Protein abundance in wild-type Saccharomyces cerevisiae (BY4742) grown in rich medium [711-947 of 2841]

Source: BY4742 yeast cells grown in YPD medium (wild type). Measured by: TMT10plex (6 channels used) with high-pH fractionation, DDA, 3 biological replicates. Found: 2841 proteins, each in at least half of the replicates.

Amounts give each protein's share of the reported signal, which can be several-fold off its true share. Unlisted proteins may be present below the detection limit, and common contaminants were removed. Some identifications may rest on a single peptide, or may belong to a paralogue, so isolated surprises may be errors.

Symbol	Protein	Share (%)
HIS5	Histidinol-phosphate aminotransferase	0.039
MAM33	Mitochondrial acidic protein MAM33	0.039
GCY1	Glycerol 2-dehydrogenase (NADP(+))	0.039
TSR1	Ribosome biogenesis protein TSR1	0.039
NOP9	Nucleolar protein 9	0.039
YCP4	Flavoprotein-like protein YCP4	0.038
DUS3	tRNA-dihydrouridine(47) synthase [NAD(P)(+)]	0.038
CCA1	CCA tRNA nucleotidyltransferase, mitochondrial	0.038
NMD5	Nonsense-mediated mRNA decay protein 5	0.038
RPL33B	Large ribosomal subunit protein eL33B	0.038
CNS1	Hsp70/Hsp90 co-chaperone CNS1	0.038
NPL4	Nuclear protein localization protein 4	0.038
LHP1	La protein homolog	0.038
RVS161	Reduced viability upon starvation protein 161	0.038
MIR1	Mitochondrial phosphate carrier protein	0.038
MET10	Sulfite reductase [NADPH] flavoprotein component	0.038
HEM2	Delta-aminolevulinic acid dehydratase	0.037
BFR2	Protein BFR2	0.037
BNI5	Bud neck protein 5	0.037
ARA2	D-arabinose 1-dehydrogenase	0.037
YOR131C	Uncharacterized hydrolase YOR131C	0.037
KAP122	Importin beta-like protein KAP122	0.037
SAS10	Something about silencing protein 10	0.037
MDN1	Midasin	0.037
YKL069W	Free methionine-R-sulfoxide reductase	0.037
RPL24A	Large ribosomal subunit protein eL24A	0.037
JIP5	WD repeat-containing protein JIP5	0.037
SUC2	Invertase 2	0.036
HSP42	Heat shock protein 42	0.036
DPH5	Diphthine methyl ester synthase	0.036
TMA64	Translation machinery-associated protein 64	0.036
CDC33	Eukaryotic translation initiation factor 4E	0.036
GGA2	ADP-ribosylation factor-binding protein GGA2	0.036
OSH7	Oxysterol-binding protein homolog 7	0.036
SLK19	Kinetochore protein SLK19	0.036
ARG5,6	Protein ARG5,6, mitochondrial	0.036
YPT1	GTP-binding protein YPT1	0.036
PAN6	Pantoate--beta-alanine ligase	0.036
CAP1	F-actin-capping protein subunit alpha	0.036
ETR1	Enoyl-[acyl-carrier-protein] reductase, mitochondrial	0.036
EXG1	Glucan 1,3-beta-glucosidase I/II	0.036
RPB8	DNA-directed RNA polymerases I, II, and III subunit RPABC3	0.035
ARG8	Acetylornithine aminotransferase, mitochondrial	0.035
ENT3	Epsin-3	0.035
CPR3	Peptidyl-prolyl cis-trans isomerase C, mitochondrial	0.035
SRP72	Signal recognition particle subunit SRP72	0.035
EFM4	Protein-lysine N-methyltransferase EFM4	0.035
YER134C	Putative magnesium-dependent phosphatase YER134C	0.035
SKI3	Superkiller protein 3	0.035
UBA2	Ubiquitin-activating enzyme E1-like	0.035
NOP12	Nucleolar protein 12	0.035
MAE1	NAD-dependent malic enzyme, mitochondrial	0.035
AMS1	Alpha-mannosidase	0.035
EHD3	Small ribosomal subunit protein mS47	0.035
RAS2	Ras-like protein 2	0.035
DOG2	2-deoxyglucose-6-phosphate phosphatase 2	0.034
XPT1	Xanthine phosphoribosyltransferase 1	0.034
SRM1	Guanine nucleotide exchange factor SRM1	0.034
LYS4	Homoaconitase, mitochondrial	0.034
NSA2	Ribosome biogenesis protein NSA2	0.034
RAT1	5'-3' exoribonuclease 2	0.034
NUP2	Nucleoporin NUP2	0.034
PRX1	Peroxiredoxin PRX1, mitochondrial	0.034
YLR126C	Putative glutamine amidotransferase YLR126C	0.034
CAJ1	Protein CAJ1	0.034
BRX1	Ribosome biogenesis protein BRX1	0.033
RIM1	Single-stranded DNA-binding protein RIM1, mitochondrial	0.033
KAP104	Importin subunit beta-2	0.033
PSE1	Importin subunit beta-3	0.033
ECM29	Proteasome component ECM29	0.033
SGV1	Serine/threonine-protein kinase BUR1	0.033
ISN1	IMP-specific 5'-nucleotidase 1	0.033
CRH1	Congo red hypersensitive protein 1	0.033
YPT52	GTP-binding protein YPT52	0.033
RVS167	Reduced viability upon starvation protein 167	0.033
ECM16	Probable ATP-dependent RNA helicase DHR1	0.033
VMA13	V-type proton ATPase subunit H	0.033
MGM101	Mitochondrial genome maintenance protein MGM101	0.032
RIB5	Riboflavin synthase	0.032
TYW3	tRNA wybutosine-synthesizing protein 3	0.032
TRM9	tRNA (carboxymethyluridine(34)-5-O)-methyltransferase	0.032
CKA1	Casein kinase II subunit alpha	0.032
PRB1	Cerevisin	0.032
DRS1	ATP-dependent RNA helicase DRS1	0.032
CCS1	Superoxide dismutase 1 copper chaperone	0.032
GAS1	1,3-beta-glucanosyltransferase GAS1	0.032
DUG2	Probable di- and tripeptidase DUG2	0.032
PRS3	Ribose-phosphate pyrophosphokinase 3	0.032
TMA22	Translation machinery-associated protein 22	0.032
RPC25	DNA-directed RNA polymerase III subunit RPC8	0.031
PRI1	DNA primase small subunit	0.031
SKI8	Antiviral protein SKI8	0.031
RRP45	Exosome complex component RRP45	0.031
SSA3	Heat shock protein SSA3	0.031
UTP21	U3 small nucleolar RNA-associated protein 21	0.031
RPL24B	Large ribosomal subunit protein eL24B	0.031
IPI3	Pre-rRNA-processing protein IPI3	0.031
PDH1	Probable 2-methylcitrate dehydratase	0.031
MDM20	N-terminal acetyltransferase B complex subunit MDM20	0.031
TSR4	20S rRNA accumulation protein 4	0.031
BNA5	Kynureninase	0.031
URA8	CTP synthase 2	0.031
FES1	Hsp70 nucleotide exchange factor FES1	0.031
SOF1	Protein SOF1	0.031
YKR070W	Mitochondrial hydrolase YKR070W	0.031
CHZ1	Histone H2A.Z-specific chaperone CHZ1	0.031
LYS21	Homocitrate synthase, mitochondrial	0.031
RPN10	26S proteasome regulatory subunit RPN10	0.03
RCL1	rRNA processing protein RCL1	0.03
GDB1	Glycogen debranching enzyme	0.03
PRE1	Proteasome subunit beta type-4	0.03
DUT1	Deoxyuridine 5'-triphosphate nucleotidohydrolase	0.03
RQC2	Ribosome quality control complex subunit 2	0.03
UBP15	Ubiquitin carboxyl-terminal hydrolase 15	0.03
NIP7	60S ribosome subunit biogenesis protein NIP7	0.03
PRE3	Proteasome subunit beta type-1	0.03
RPL4B	Large ribosomal subunit protein uL4B	0.03
ARC35	Actin-related protein 2/3 complex subunit 2	0.03
RPL14B	Large ribosomal subunit protein eL14B	0.03
HCH1	Hsp90 co-chaperone HCH1	0.03
RIX1	Pre-rRNA-processing protein RIX1	0.03
RPL15A	Large ribosomal subunit protein eL15A	0.03
SBA1	Co-chaperone protein SBA1	0.03
TRM5	tRNA (guanine(37)-N(1))-methyltransferase	0.03
GLO3	ADP-ribosylation factor GTPase-activating protein GLO3	0.03
DRE2	Fe-S cluster assembly protein DRE2	0.03
YNL108C	Uncharacterized protein YNL108C	0.03
ERG8	Phosphomevalonate kinase	0.03
PRE7	Proteasome subunit beta type-6	0.029
CPR1	Peptidyl-prolyl cis-trans isomerase	0.029
VPH1	V-type proton ATPase subunit a, vacuolar isoform	0.029
MTD1	Methylenetetrahydrofolate dehydrogenase [NAD(+)]	0.029
THO1	Protein THO1	0.029
RPL33A	Large ribosomal subunit protein eL33A	0.029
GAD1	Glutamate decarboxylase	0.029
INM1	Inositol monophosphatase 1	0.029
SNF1	Carbon catabolite-derepressing protein kinase	0.029
SVL3	Styryl dye vacuolar localization protein 3	0.029
UBP1	Ubiquitin carboxyl-terminal hydrolase 1	0.029
ICL1	Isocitrate lyase	0.029
SKP1	Suppressor of kinetochore protein 1	0.029
IMD4	Inosine-5'-monophosphate dehydrogenase 4	0.029
ADE8	Phosphoribosylglycinamide formyltransferase	0.029
UTP23	rRNA-processing protein UTP23	0.029
LEU4	2-isopropylmalate synthase	0.029
CMK1	Calcium/calmodulin-dependent protein kinase I	0.029
ADK1	Adenylate kinase	0.029
RTC3	Restriction of telomere capping protein 3	0.029
HBS1	Elongation factor 1 alpha-like protein	0.029
YDL086W	Putative carboxymethylenebutenolidase	0.029
RSC8	Chromatin structure-remodeling complex protein RSC8	0.029
UTP14	U3 small nucleolar RNA-associated protein 14	0.028
UTP20	U3 small nucleolar RNA-associated protein 20	0.028
CAF16	CCR4-associated factor 16	0.028
PUP3	Proteasome subunit beta type-3	0.028
AOS1	DNA damage tolerance protein RHC31	0.028
DBP9	ATP-dependent RNA helicase DBP9	0.028
CKA2	Casein kinase II subunit alpha'	0.028
DIP2	U3 small nucleolar RNA-associated protein 12	0.028
APN1	Apurinic-apyrimidinic endonuclease 1	0.028
FRE1	Ferric/cupric reductase transmembrane component 1	0.028
SHP1	UBX domain-containing protein 1	0.028
ESS1	Peptidyl-prolyl cis-trans isomerase ESS1	0.028
YFR016C	Uncharacterized protein YFR016C	0.028
TRM2	tRNA (uracil(54)-C(5))-methyltransferase	0.028
PST2	Protoplast secreted protein 2	0.028
NAM7	ATP-dependent helicase NAM7	0.028
RRP1	Ribosomal RNA-processing protein 1	0.028
ERB1	Ribosome biogenesis protein ERB1	0.028
MPP10	U3 small nucleolar RNA-associated protein MPP10	0.028
CAR1	Arginase	0.028
ABZ2	Aminodeoxychorismate lyase	0.028
RPL14A	Large ribosomal subunit protein eL14A	0.028
DDP1	Diphosphoinositol polyphosphate phosphohydrolase DDP1	0.027
UTP13	U3 small nucleolar RNA-associated protein 13	0.027
RNA14	mRNA 3'-end-processing protein RNA14	0.027
SDH2	Succinate dehydrogenase [ubiquinone] iron-sulfur subunit, mitochondrial	0.027
CBR1	NADH-cytochrome b5 reductase 1	0.027
ESF1	Pre-rRNA-processing protein ESF1	0.027
SLT2	Mitogen-activated protein kinase SLT2/MPK1	0.027
TRX1	Thioredoxin-1	0.027
YPR148C	Uncharacterized protein YPR148C	0.027
UTR4	Enolase-phosphatase E1	0.027
MSS116	ATP-dependent RNA helicase MSS116, mitochondrial	0.027
ECT1	Ethanolamine-phosphate cytidylyltransferase	0.027
CYC8	General transcriptional corepressor CYC8	0.027
GSH1	Glutamate--cysteine ligase	0.027
RRP17	Ribosomal RNA-processing protein 17	0.027
VMA8	V-type proton ATPase subunit D	0.027
SLA1	Actin cytoskeleton-regulatory complex protein SLA1	0.027
TIM44	Mitochondrial import inner membrane translocase subunit TIM44	0.027
CIT2	Citrate synthase, peroxisomal	0.027
BNA7	Kynurenine formamidase	0.027
REB1	DNA-binding protein REB1	0.027
LTP1	Low molecular weight phosphotyrosine protein phosphatase	0.027
NGL2	RNA exonuclease NGL2	0.026
RPS31	Ubiquitin-ribosomal protein eS31 fusion protein	0.026
RSM23	Small ribosomal subunit protein mS29	0.026
PWP2	Periodic tryptophan protein 2	0.026
MET18	DNA repair/transcription protein MET18/MMS19	0.026
DBP3	ATP-dependent RNA helicase DBP3	0.026
ARC40	Actin-related protein 2/3 complex subunit 1	0.026
CCT6	T-complex protein 1 subunit zeta	0.026
FOL1	Folic acid synthesis protein FOL1	0.026
HNT1	Adenosine 5'-monophosphoramidase HNT1	0.026
PAN1	Actin cytoskeleton-regulatory complex protein PAN1	0.026
YBR137W	UPF0303 protein YBR137W	0.026
RPL22A	Large ribosomal subunit protein eL22A	0.026
TDA3	Putative oxidoreductase TDA3	0.026
NPL6	Chromatin structure-remodeling complex subunit RSC7	0.026
RPL9A	Large ribosomal subunit protein uL6A	0.026
CYB2	L-lactate dehydrogenase (cytochrome)	0.026
FCF2	rRNA-processing protein FCF2	0.026
BNA6	Nicotinate-nucleotide pyrophosphorylase [carboxylating]	0.025
HBN1	Putative nitroreductase HBN1	0.025
HMF1	Protein HMF1	0.025
UTP8	U3 small nucleolar RNA-associated protein 8	0.025
CDC73	Cell division control protein 73	0.025
YHI9	Uncharacterized isomerase YHI9	0.025
ABF1	ARS-binding factor 1	0.025
CDC10	Cell division control protein 10	0.025
YJL055W	LOG family protein YJL055W	0.025
KEL3	Kelch repeat-containing protein 3	0.025
CAT2	Carnitine O-acetyltransferase, mitochondrial	0.025
TDH2	Glyceraldehyde-3-phosphate dehydrogenase 2	0.025
MNN5	Alpha-1,2-mannosyltransferase MNN5	0.025
RPS29A	Small ribosomal subunit protein uS14A	0.025
ALD2	Aldehyde dehydrogenase [NAD(P)+] 1	0.025
TRM8	tRNA (guanine-N(7)-)-methyltransferase	0.025
DTD1	D-aminoacyl-tRNA deacylase	0.025
OTU1	Ubiquitin thioesterase OTU1	0.025
SET5	Histone-lysine N-methyltransferase SET5	0.025
MAP1	Methionine aminopeptidase 1	0.025
DSD1	D-serine dehydratase	0.025
BMH2	Protein BMH2	0.025
SOL2	6-phosphogluconolactonase-like protein 2	0.025
RCK2	Serine/threonine-protein kinase RCK2	0.024